Rattus norvegicus Tyw1 (tRNA 4-demethylwyosine synthase (AdoMet-dependent))

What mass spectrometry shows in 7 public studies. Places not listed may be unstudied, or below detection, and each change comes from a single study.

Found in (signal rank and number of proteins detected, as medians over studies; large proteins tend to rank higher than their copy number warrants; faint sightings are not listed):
- heart primordium [#2000 of 7200 (1 study)]
- primitive heart tube [#2500 of 7100 (1 study)]
- neurointermediate lobe of pituitary [#3800 of 7400 (2 studies, 3400 to 4100)]
- glomerulus [#3700 of 6200 (1 study)]
- kidney tubules [#3900 of 5900 (1 study)]
- INS-1E cells [#5300 of 10000 (1 study)]
- bone marrow mesenchymal stromal cells [#4900 of 7300 (1 study)]

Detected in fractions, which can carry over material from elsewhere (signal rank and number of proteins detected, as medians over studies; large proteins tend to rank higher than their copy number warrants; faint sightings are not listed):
- L6 myoblasts, membranes [#1200 of 6200 (1 study)]

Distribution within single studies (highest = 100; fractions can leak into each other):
- fractions of INS-1E cells: membranes 100, whole 37, nucleus 18, cytoplasm 5

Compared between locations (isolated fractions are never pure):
- cytoplasm vs total lysate [Rattus norvegicus INS-1E cells]: 9.8× lower (n=3)
- membrane fraction vs total lysate [Rattus norvegicus INS-1E cells]: 2.2× higher (n=3)
- nucleus vs total lysate [Rattus norvegicus INS-1E cells]: 2.1× lower (n=3)